# Arabidopsis thaliana At3g23510, Amine oxidase domain-containing protein

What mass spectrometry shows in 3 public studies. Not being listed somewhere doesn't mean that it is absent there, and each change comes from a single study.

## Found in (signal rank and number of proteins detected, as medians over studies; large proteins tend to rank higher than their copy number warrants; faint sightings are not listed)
* root: no. 2600 of 5700 (2 studies, 1600 to 3600)

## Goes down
* Arabidopsis thaliana plants; nitrogen starvation vs control with nitrogen, in atg5 knockout: 2.3× (n=4)
* Arabidopsis thaliana plants; carbon starvation vs control with carbon, in atg8 nine-gene mutant: 1.7× (n=4)